Title: Oryza sativa Os12g0482700 protein (Os12g0482700) [B9GD54]

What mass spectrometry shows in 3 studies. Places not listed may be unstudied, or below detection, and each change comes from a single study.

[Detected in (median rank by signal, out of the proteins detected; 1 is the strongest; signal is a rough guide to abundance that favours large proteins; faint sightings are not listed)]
seed; #1100 of 6000 (1 study)
leaf; #1700 of 7700 (2 studies, 1400 to 2000)
seedling; #2900 of 4200 (1 study)

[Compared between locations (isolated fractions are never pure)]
Oryza sativa | seed vs leaf | 2.3-fold higher (n=3)